## Pes1 Pescadillo homolog, Mus musculus

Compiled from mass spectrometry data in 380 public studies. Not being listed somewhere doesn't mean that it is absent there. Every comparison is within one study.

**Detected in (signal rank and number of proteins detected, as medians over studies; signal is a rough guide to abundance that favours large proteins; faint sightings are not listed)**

• activated B cells: no. 640 of 7800 (2 studies, 470 to 800)
• gastruloids: no. 520 of 5000 (1 study)
• embryo: no. 600 of 5700 (1 study)
• immortalized macrophages: no. 470 of 3400 (2 studies, 61 to 870)
• pluripotent stem cells: no. 700 of 7000 (1 study)
• LLC cells: no. 640 of 5500 (1 study)
• embryonic stem cells: no. 640 of 4900 (26 studies, middle half 570 to 830)
• J774A.1 cells: no. 720 of 5900 (1 study)
• lymph node T cells: no. 780 of 7000 (1 study)
• IMG microglial cells: no. 830 of 7700 (2 studies, 790 to 880)
• blood progenitor cells: no. 880 of 8300 (1 study)
• Pfa1 cells: no. 620 of 4100 (1 study)
• BMA3.1A7 cells: no. 740 of 5500 (1 study)
• Th2 cells: no. 880 of 7200 (2 studies, 360 to 1400)
• MEF cells: no. 760 of 5100 (1 study)
• head: no. 810 of 5800 (1 study)
• BV-2 cells: no. 840 of 6100 (4 studies, 460 to 1400)
• ML-1 cells: no. 920 of 7000 (1 study)
• N9 microglia: no. 880 of 6300 (1 study)
• T cells: no. 880 of 6100 (3 studies, 680 to 1900)
• Neuro-2a cells: no. 940 of 6900 (3 studies, 740 to 1100)
• NSC-34 cells: no. 900 of 6300 (1 study)
• CGR8 cells: no. 890 of 6000 (1 study)
• cytotoxic T cells: no. 940 of 6600 (5 studies, 850 to 1100)
• MH22a cells: no. 940 of 6300 (1 study)
• somites: no. 1000 of 7500 (1 study)
• CLU177 cells: no. 760 of 4100 (1 study)
• CD8+ T cells: no. 970 of 6500 (14 studies, middle half 860 to 1400)
• anterior presomitic mesoderm: no. 1000 of 7500 (1 study)
• posterior presomitic mesoderm: no. 1100 of 7400 (1 study)
• B16-F10 cells: no. 1100 of 7400 (1 study)
• Ba/F3 cells: no. 930 of 4900 (3 studies, 860 to 1000)
• primary myoblasts: no. 940 of 5000 (2 studies, 850 to 1000)
• B16 cells: no. 1000 of 5600 (1 study)
• muscle satellite cells: no. 710 of 2700 (1 study)
• T-cell blasts: no. 880 of 4100 (1 study)
• hematopoietic progenitor cells: no. 1100 of 6600 (1 study)
• spermatogonia: no. 1100 of 5900 (2 studies, 700 to 1500)
• retinal progenitor cells: no. 980 of 4700 (1 study)
• RAW264.7 cells: no. 1000 of 5100 (4 studies, 860 to 1200)
• activated CD4+ T cells: no. 970 of 4600 (2 studies, 950 to 1000)
• fibroblasts: no. 1200 of 6400 (2 studies, 1100 to 1300)
• preCFU-E bone marrow progenitors: no. 980 of 4400 (1 study)
• LM3 cells: no. 1100 of 5800 (1 study)
• leukemia stem cells: no. 1200 of 6100 (2 studies, 810 to 1600)
• kidney medullary cells: no. 1000 of 4200 (1 study)
• naive CD8+ T cells: no. 1100 of 4700 (2 studies, 840 to 1300)
• E0771 cells: no. 1200 of 6000 (1 study)
• intestinal organoids: no. 1200 of 5300 (2 studies, 1100 to 1200)
• NIH-3T3 cells: no. 1100 of 4600 (8 studies, middle half 1000 to 1300)
• embryonic fibroblasts: no. 1200 of 5300 (24 studies, middle half 1100 to 1800)
• marginal zone B cells: no. 1200 of 4900 (1 study)
• splenic marginal zone B cells: no. 1200 of 4900 (1 study)
• Hoxb8 progenitor cells: no. 1200 of 4800 (1 study)
• MutuDC cells: no. 1400 of 6400 (1 study)
• Pfa1 embryonic fibroblasts: no. 780 of 1900 (1 study)
• blastocyst: no. 1200 of 4300 (4 studies, 1100 to 1300)
• lineage-negative bone marrow cells: no. 1200 of 4000 (1 study)
• mammary tumor cells: no. 950 of 2700 (1 study)
• lung tumor-derived cells: no. 780 of 1800 (1 study)
• activated splenocytes: no. 1300 of 5000 (1 study)
• natural killer cells: no. 1300 of 4600 (1 study)
• thymus: no. 1700 of 7800 (3 studies, 1500 to 2700)
• mIMCD-3 cells: no. 1300 of 5100 (2 studies, 1200 to 1500)
• AML cells: no. 1400 of 5600 (1 study)
• Y1 cells: no. 1100 of 3400 (1 study)
• spermatocytes: no. 1600 of 7000 (1 study)
• Hoxb8-FL cells: no. 980 of 2600 (1 study)
• AML12 cells: no. 1200 of 4100 (3 studies, 1100 to 2000)
• Th17 cells: no. 1300 of 4600 (2 studies, 1200 to 1500)
• lung adenocarcinoma cells: no. 1400 of 5500 (1 study)
• tenocytes: no. 1500 of 6200 (1 study)
• spleen B cells: no. 1500 of 5900 (2 studies, 1400 to 1600)
• CD4+ T cells: no. 1600 of 6600 (8 studies, middle half 1300 to 1900)
• naive CD4+ T cells: no. 1300 of 3800 (3 studies, 1200 to 1400)
• hepatocytes: no. 1700 of 6600 (3 studies, 1200 to 2300)
• LSK hematopoietic stem and progenitor cells: no. 800 of 1500 (1 study)
• immortalized bone marrow-derived macrophages: no. 1400 of 4400 (5 studies, 830 to 1500)
• B cells: no. 1600 of 6000 (3 studies, 1000 to 1700)
• embryo head: no. 1800 of 7400 (1 study)
• colon epithelial cells: no. 1700 of 6800 (3 studies, 1200 to 3800)
• cortical GFP-negative cells: no. 1500 of 4700 (1 study)
• RAW264.7 cells (Mus musculus with Streptococcus suis): no. 1100 of 2800 (1 study)
• preMegE bone marrow progenitors: no. 1400 of 4200 (1 study)
• pancreatic cancer cells: no. 1900 of 7100 (1 study)
• bone marrow pro/pre-B cells: no. 1500 of 4200 (1 study)
• cortical astrocytes: no. 1900 of 6500 (1 study)
• KP-1 cells: no. 1400 of 3600 (1 study)
• hepatoma cells: no. 2200 of 8600 (1 study)
• pancreatic cancer organoids: no. 1700 of 5100 (1 study)
• osteoclasts: no. 1400 of 3400 (1 study)
• C2C12 cells: no. 1900 of 6100 (2 studies, 1700 to 2100)
• lung tumor: no. 1700 of 5000 (2 studies, 1500 to 1900)
• muscle stem cells: no. 1900 of 5900 (2 studies, 1400 to 2300)
• Hepa 1-6 cells: no. 1900 of 6100 (2 studies, 1600 to 2300)
• CT26 cells: no. 1100 of 2100 (1 study)
• small cell lung cancer cells: no. 1900 of 5700 (1 study)
• jejunum: no. 2100 of 6700 (2 studies, 2000 to 2100)
• neuroblastoma tumor: no. 2300 of 8200 (2 studies, 980 to 3700)
• spinal cord stem cell cultures: no. 1800 of 4900 (1 study)
• pre-B cells: no. 1500 of 3100 (1 study)
• macrophages: no. 2000 of 5500 (2 studies, 1700 to 2300)
• pancreatic epithelial cells: no. 2000 of 5400 (1 study)
• colon epithelium (Mus musculus with Citrobacter rodentium): no. 2100 of 6300 (1 study)
• testis: no. 2600 of 8900 (2 studies, 1100 to 4100)
• MPC3 cells: no. 1400 of 2500 (1 study)
• skin fibroblasts: no. 2000 of 5400 (1 study)
• spinal cord macrophages: no. 2600 of 8400 (1 study)
• bone marrow-derived macrophages: no. 2200 of 6200 (8 studies, middle half 1800 to 2500)
• neural stem cells: no. 1800 of 4000 (3 studies, 1100 to 1800)
• iKras PDAC cells: no. 2000 of 5100 (1 study)
• cancer-associated fibroblasts: no. 2100 of 5500 (1 study)
• paw skin: no. 2400 of 6900 (2 studies, 2000 to 2700)
• bone marrow: no. 2500 of 7600 (2 studies, 2300 to 2700)
• KPK cells: no. 1700 of 3700 (1 study)
• tail tendon: no. 1400 of 2300 (1 study)
• neocortex: no. 2100 of 5100 (1 study)
• gastric epithelial cells: no. 2000 of 4400 (1 study)
• spleen: no. 2500 of 7000 (10 studies, middle half 1800 to 2600)
• bone marrow monocytes: no. 1900 of 4100 (1 study)
• RIL-175 cells: no. 1300 of 1900 (1 study)
• induced regulatory T cells: no. 1900 of 3800 (1 study)
• spinal cord neural stem cells: no. 2300 of 5400 (1 study)
• peritoneal macrophages: no. 2600 of 6800 (1 study)
• Paneth cells (Mus musculus with Salmonella enterica): no. 2100 of 4600 (1 study)
• cecal submucosal edema: no. 1400 of 2100 (1 study)
• embryonic cerebral cortex: no. 2500 of 6200 (2 studies, 2300 to 2700)
• cortical neurons (Mus musculus with West Nile virus): no. 2200 of 4800 (1 study)
• intestinal crypts: no. 2000 of 3800 (2 studies, 1100 to 2800)
• Paneth cells: no. 2200 of 4600 (1 study)
• bEnd.3 cells: no. 2300 of 5300 (2 studies, 2000 to 2600)
• bone marrow-derived dendritic cells: no. 1800 of 3200 (1 study)
• reprogrammed hepatocytes: no. 2000 of 3800 (1 study)
• liver sinusoidal endothelial cells: no. 2700 of 6500 (1 study)
• forebrain: no. 2900 of 7600 (1 study)
• retina: no. 2400 of 5300 (6 studies, 1800 to 3300)
• colon: no. 3200 of 8800 (3 studies, 1400 to 3200)
• microglia: no. 2700 of 6000 (8 studies, middle half 1800 to 3500)
• Hoxb8-derived macrophages: no. 2300 of 4300 (1 study)
• intestinal epithelial cells: no. 3100 of 7300 (1 study)
• γδT17 cells: no. 2800 of 6100 (1 study)
• pericytes: no. 2600 of 5000 (1 study)
• small intestine epithelium: no. 2400 of 4200 (2 studies, 2300 to 2400)
• alveolar macrophages: no. 2300 of 4000 (1 study)
• NCU10K cells: no. 2200 of 3600 (1 study)
• round spermatids: no. 2900 of 6100 (2 studies, 2900 to 3000)
• neural retina: no. 3000 of 6200 (2 studies, 2400 to 3700)
• ovary: no. 3200 of 6900 (2 studies, 2300 to 4100)
• preosteoclasts: no. 2900 of 5600 (1 study)
• fetal liver HSPCs: no. 2400 of 3800 (1 study)
• cultured microglia: no. 3300 of 7000 (1 study)
• small intestine: no. 3300 of 6900 (1 study)
• pancreas: no. 3500 of 7400 (2 studies, 3000 to 4000)
• bone marrow inflammatory monocytes: no. 3300 of 6700 (1 study)
• colon (Mus musculus with Citrobacter rodentium): no. 2800 of 4700 (1 study)
• stomach: no. 3600 of 7700 (3 studies, 2900 to 5100)
• Hoxb8-derived neutrophils: no. 2600 of 3900 (1 study)
• calvarial osteoblasts: no. 2900 of 4800 (1 study)
• GT1-7 cells: no. 2700 of 4200 (1 study)
• large intestine: no. 3600 of 7300 (1 study)
• blood myeloid cells: no. 3200 of 6000 (1 study)
• pelvis: no. 3300 of 6100 (1 study)
• splenic red pulp macrophages: no. 3400 of 6400 (1 study)
• alveolar type 2 cells: no. 2600 of 3700 (1 study)
• liver-recruited macrophages: no. 2900 of 4600 (1 study)
• kidney glomerulus: no. 4000 of 8800 (1 study)
• diaphragm: no. 3400 of 6100 (1 study)
• pancreatic islets: no. 4000 of 8500 (2 studies, 2900 to 5100)
• kidney: no. 3900 of 7900 (5 studies, 3600 to 4500)
• lung: no. 3900 of 7900 (7 studies, 2800 to 4900)
• peritoneal exudate cells: no. 3000 of 4700 (1 study)
• cortical neurons: no. 3400 of 5800 (6 studies, 1800 to 4500)
• dorsal root ganglion: no. 4200 of 8800 (2 studies, 4100 to 4200)
• liver: no. 3500 of 6200 (33 studies, middle half 3000 to 3800)
• calvaria: no. 3000 of 4600 (1 study)
• forearm bone: no. 3600 of 6400 (1 study)
• mast cells: no. 3700 of 6600 (1 study)
• glomerulus: no. 3600 of 6300 (3 studies, 3400 to 3700)
• heart: no. 3500 of 5800 (2 studies, 2600 to 4500)
• cerebellum: no. 3400 of 5500 (1 study)
• glomeruli: no. 4600 of 9700 (1 study)
• cardiac outflow tract: no. 3700 of 6200 (1 study)
• ileum: no. 3700 of 6100 (1 study)
• gonadal white adipocytes: no. 4100 of 7600 (1 study)
• astrocytes: no. 3900 of 6800 (2 studies, 3300 to 4500)
• thoracic aorta: no. 4400 of 7900 (1 study)
• femur: no. 3900 of 6200 (1 study)
• primary neurons: no. 4800 of 9200 (1 study)
• intestine: no. 4400 of 7600 (3 studies, 2100 to 5000)
• lung fibroblasts: no. 4300 of 7100 (1 study)
• brain: no. 4500 of 7700 (6 studies, 2200 to 6300)
• gonadal adipose tissue: no. 4100 of 6400 (1 study)
• striatum: no. 4800 of 8800 (1 study)
• distal colon: no. 4000 of 6000 (1 study)
• proximal colon: no. 4100 of 5900 (1 study)
• skeletal muscle: no. 4700 of 7500 (2 studies, 4300 to 5100)
• cerebral cortex: no. 5100 of 8600 (1 study)
• hippocampal neurons: no. 5000 of 7300 (2 studies, 4500 to 5400)
• thalamus: no. 5900 of 8800 (1 study)

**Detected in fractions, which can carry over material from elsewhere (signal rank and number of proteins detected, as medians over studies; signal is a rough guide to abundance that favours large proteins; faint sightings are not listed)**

• pluripotent stem cells, chromatin: no. 200 of 5600 (1 study)
• embryonic stem cells, chromatin: no. 180 of 3400 (6 studies, 58 to 340)
• early differentiated embryonic stem cells, chromatin: no. 230 of 4200 (1 study)
• embryonic stem cells, mitotic chromosomes: no. 230 of 3100 (1 study)
• embryonic stem cells, nucleus: no. 280 of 4200 (3 studies, 260 to 1200)
• epiblast stem cells, chromatin: no. 290 of 4000 (1 study)
• leptotene/zygotene spermatocytes, chromatin: no. 250 of 1700 (1 study)
• forebrain excitatory neurons, nucleus: no. 440 of 2100 (1 study)
• mesothelial cells, membranes: no. 790 of 6000 (1 study)
• C2C12 cells, nucleus: no. 820 of 5800 (1 study)
• embryonic fibroblasts, chromatin gradient fraction 4: no. 520 of 1900 (1 study)
• embryonic stem cells, cytosol: no. 780 of 3300 (1 study)
• hepatic stellate cells, membranes: no. 890 of 3900 (1 study)
• mesothelial cells, cytosol: no. 940 of 4200 (1 study)
• small intestinal epithelial cells, membranes: no. 1200 of 6400 (1 study)
• small intestinal epithelial cells, cytosol: no. 1200 of 4900 (1 study)
• embryonic stem cells, nuclear extract: no. 1000 of 3800 (1 study)
• stem cells, chromatin: no. 1200 of 4300 (1 study)
• bone marrow, cytoplasm: no. 1700 of 7300 (1 study)
• bone marrow, membranes: no. 2500 of 8500 (1 study)

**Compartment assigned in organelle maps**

• nucleus: liver, RAW264.7 cells
• nucleus, non-chromatin: E14TG2a cells

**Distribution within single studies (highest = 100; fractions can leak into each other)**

• blastocyst 100, morula 53, 8-cell embryo 37, 4-cell embryo 18, down to MII oocytes 11
• microglia 100, BV-2 cells 98, cultured microglia 23
• bone marrow 100, spleen 88, stomach 74, liver 70, down to brain 37
• paw skin 100, dorsal root ganglion 58, dorsal spinal cord 26, sciatic nerve 14

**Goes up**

• 8-cell embryo vs 4-cell embryo, in mouse oocytes and preimplantation embryos: 2-fold (n=3)
• LPS + IL-4 stimulation vs naive, in primary B cells from mouse lymph nodes, activated in culture: 3.6-fold (n=3)
• activated vs naive, in primary B cells from mouse lymph nodes: 3.9-fold (n=3)
• LPS and IL-4 (24 h) vs naive, in CD19+ B cells sorted from lymph nodes of adult C57BL/6 mice: 3.1-fold (n=3)
• anti-CD40 + IL-4 (40 h) vs naive, in B cells purified from lymph nodes of adult C57BL/6 mice: 2.1-fold (n=3)
• anti-IgM (40 h) vs naive, in B cells purified from lymph nodes of adult C57BL/6 mice: 2.3-fold (n=3)
• anti-IgM + anti-CD40 (40 h) vs naive, in B cells purified from lymph nodes of adult C57BL/6 mice: 2.8-fold (n=3)
• anti-IgM + anti-CD40 + IL-4 (40 h) vs naive, in B cells purified from lymph nodes of adult C57BL/6 mice: 2.4-fold (n=3)
• anti-IgM + IL-4 (40 h) vs naive, in B cells purified from lymph nodes of adult C57BL/6 mice: 2-fold (n=3)
• blastocyst vs full-grown oocyte, in blastocysts from C57BL/6J female x PWK/PhJ male mice, cultured in vitro from 8-cell embryos vs full-grown oocytes of C57BL/6J female mice: quantified only in Blastocyst (n=2)
• Spg11 knockout vs wild type, both after LPS priming and intracellular LPS, in 20,000×g organelle pellet of bone marrow-derived macrophages from mice: 1.5-fold (n=4)
• leukemia with heterozygous mutant IL7R vs control pro/pre-B cells, in sorted CD45-intermediate B220-intermediate IgM-negative pro- and pre-B cell precursors from bone marrow of mice: 1.6-fold (n=3)
• leukemia with homozygous mutant IL7R vs control pro/pre-B cells, in sorted CD45-intermediate B220-intermediate IgM-negative pro- and pre-B cell precursors from bone marrow of mice: 1.7-fold (n=3)
• CD3/CD28 activation for 24 h vs non-stimulated, empty vector, in primary CD4+ T cells from mice transduced with an empty vector: 1.9-fold (n=4)
• CD3/CD28 activation for 48 h vs non-stimulated, empty vector, in primary CD4+ T cells from mice transduced with an empty vector: 1.9-fold (n=4)
• wild-type C. rodentium-attached cells (6 dpi) vs uninfected, in EpCAM+ colonic epithelial cells sorted from distal colon of C57BL/6 mice: 1.6-fold (n=3)
• CRM12 C. rodentium-attached cells (6 dpi) vs uninfected, in EpCAM+ colonic epithelial cells sorted from distal colon of C57BL/6 mice: 1.8-fold (n=3)
• CYLD-deficient vs wild-type, day 4 of reprogramming, in mouse embryonic fibroblasts and early iPSC colonies during reprogramming with Yamanaka factors: 1.6-fold (n=3)
• day 3 vs day 0 of reprogramming, CYLD-deficient, in mouse embryonic fibroblasts and early iPSC colonies during reprogramming with Yamanaka factors: 1.6-fold (n=3)
• wild-type Citrobacter rodentium infection vs uninfected, in intestinal epithelial cells isolated from the colon of mice: 2.1-fold (n=2)
• ischemia-reperfusion injury vs sham, both on control diet, in kidney of male mice: 1.9-fold (n=3)
• ischemia-reperfusion injury vs sham, both on methionine-deprived diet, in kidney of male mice: 1.8-fold (n=3)
• liver-specific Lonp1 knockout vs wild type, in liver of mice: 1.6-fold (n=3)
• 24 h activation with anti-CD3/CD28 vs resting, young mice, in naive CD4+ T cells purified from spleens of mice: 3.2-fold (n=3)
• RANKL vs no RANKL, both with M-CSF and arginine, in preosteoclasts derived from mouse bone marrow cells cultured with M-CSF: 1.5-fold (n=4)
• Stat3 S727 mutant vs wild type, in in vitro differentiated Th17 T cells from mouse: 1.5-fold (n=4)

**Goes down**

• quizartinib (24 h) vs untreated, in mouse Ba/F3 cells expressing FLT3-ITD with the insertion in the tyrosine kinase domain: 1.6-fold (n=4)
• 4 weeks vs 1 week of age, in brain of C57BL/6J mice: 1.5-fold (n=9)
• C. rodentium-attached vs non-attached cells, wild-type infection at 6 dpi, in EpCAM+ colonic epithelial cells sorted from distal colon of C57BL/6 mice: 2.1-fold (n=3)
• C. rodentium-attached vs non-attached cells, CRM12 infection at 6 dpi, in EpCAM+ colonic epithelial cells sorted from distal colon of C57BL/6 mice: 1.4-fold (n=3)
• 2i + LIF medium vs serum + LIF medium, in chromatin purified by SPACE from 46C mouse embryonic stem cells: 1.7-fold (n=2)
• day 4 neutrophils vs day 0 progenitors, control cells, in neutrophils differentiated from mouse Hoxb8 cells for 4 days vs mouse Hoxb8 cell-derived progenitors, before differentiation: 3.5-fold (n=3)
• LPS (6 h) vs untreated, in immortalized mouse macrophages (wild type): 2.4-fold (n=3)
• LPS (24 h) vs untreated, in immortalized mouse macrophages (wild type): 2.1-fold (n=3)
• LPS (6 h) vs untreated, in MARCKS knockout cells, in immortalized mouse macrophages with CRISPR MARCKS knockout: 2.6-fold (n=3)
• LPS (24 h) vs untreated, in MARCKS knockout cells, in immortalized mouse macrophages with CRISPR MARCKS knockout: 2.4-fold (n=3)
• differentiated enterocyte-like state (Wnt inhibition with IWP-2) vs crypt-like state (Wnt stimulation with CHIR99021), in mini-gut organoids grown from mouse Lgr5+ intestinal stem cells in Matrigel: 2.6-fold (n=3)
• differentiated (Wnt inhibition, IWP-2) vs crypt-like (Wnt stimulation, CHIR99021), in mini-gut organoids grown in Matrigel from mouse Lgr5+ intestinal stem cells: 2.6-fold (n=3)
• 4 weeks vs 1 week of age, in kidney of C57BL/6J mice: 1.6-fold (n=10)
• Neisseria OMVs (50 µg/mL, 24 h) vs PBS, in mouse macrophages in culture: 1.6-fold (n=3)
• poly(I:C) (10 µg/ml, 24 h) vs untrained, in macrophages differentiated in culture from mouse Hoxb8 progenitors with M-CSF: 2.2-fold (n=4)
• IgE and IL-4 vs untreated, in cultured primary mouse mast cells: 1.6-fold (n=4)
• IL-4 and IL-33 vs untreated, in cultured primary mouse mast cells: 1.6-fold (n=4)
• IgE, IL-4 and IL-33 vs untreated, in cultured primary mouse mast cells: 1.5-fold (n=4)
• IFN-γ activation vs resting, in phagosomes isolated from RAW264.7 mouse macrophages: 4.7-fold (n=3)

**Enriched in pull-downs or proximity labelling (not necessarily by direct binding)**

• FLAG-C18ORF25 pull-down vs FLAG-GFP alone, basal state, in anti-FLAG pull-downs from mouse C2C12 myotubes expressing FLAG-C18ORF25 vs anti-FLAG pull-downs from mouse C2C12 myotubes expressing FLAG-GFP: 2.2-fold (n=4)
• ID4 pull-down vs IgG control, in anti-ID4 pull-downs from mouse Comma-Dβ mammary epithelial cells vs anti-IgG pull-downs from mouse Comma-Dβ mammary epithelial cells: 3.7-fold (n=6)
• FLAG-Eif4a2 isoform 1 pull-down vs empty FLAG vector, in anti-FLAG pull-downs from Eif4a2-knockout mouse embryonic stem cells: 2.3-fold (n=3)
• TET1 pull-down from wild-type cells vs Tet1 knockout cells, in anti-TET1 ChIP-MS pull-downs from mouse embryonic stem cells grown in serum plus LIF: 3-fold (n=3)
• MCM2-TurboID pull-down vs control, in streptavidin pull-downs of biotinylated proteins from S-phase synchronized mouse NIH3T3 cells: quantified only in MCM2 (n=2)
• POLE3-TurboID pull-down vs control, in streptavidin pull-downs of biotinylated proteins from S-phase synchronized mouse NIH3T3 cells: quantified only in POLE3 (n=2)
• POLE4-TurboID pull-down vs control, in streptavidin pull-downs of biotinylated proteins from S-phase synchronized mouse NIH3T3 cells: quantified only in POLE4 (n=2)
• p3xFlag-HMGB1 pull-down vs non-tagged HMGB1 control, both LPS-treated, in anti-FLAG pull-downs from culture supernatant of mouse SIM-A9 microglial cells with doxycycline-induced HMGB1 expression: 2.8-fold (n=3)
• EED pull-down from wild-type vs Eed knockout cells, in anti-EED pull-downs from mouse trophoblast stem cells: 11-fold (n=3)

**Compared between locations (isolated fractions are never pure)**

• brain capillary fraction vs whole brain lysate, in Mus musculus: 2.4-fold higher (n=4)
• dorsal spinal cord vs dorsal root ganglia, in Mus musculus: 2.2-fold lower (n=6)
• villi vs crypts, both pair-fed, in Mus musculus: 2.7-fold lower (n=7)
• kidney vs liver, ZT7, in Mus musculus nuclear extract: 2-fold lower (n=3)
• Lgr5-high cells vs Lgr5-low cells, in Mus musculus: 1.6-fold higher (n=12)
• liver vs brain, in Mus musculus: 1.7-fold higher (n=2)
• sorted mast cells vs total peritoneal exudate cells, in Mus musculus: 1.7-fold lower (n=6)
• pDC vs cDC1, in Mus musculus: 2.3-fold lower (n=4)
• pDC vs cDC2, in Mus musculus: 1.6-fold lower (n=4)
• preCFU-E vs preMegE, both wild type, in Mus musculus: 1.7-fold higher (n=3)
• outer nuclear layer vs photoreceptor segments, in control mice, in Mus musculus: 6.2-fold higher (n=6)
• TIS vs parental cell lysate, in Mus musculus T-cell blasts: 41-fold lower (n=3)
• exosomes vs parental cell lysate, in Mus musculus T-cell blasts: 90-fold lower (n=3)
• TIS vs parental cell lysate, in Mus musculus T-cell blasts: 12-fold lower (n=3)
• exosomes vs parental cell lysate, in Mus musculus T-cell blasts: 2.4-fold lower (n=3)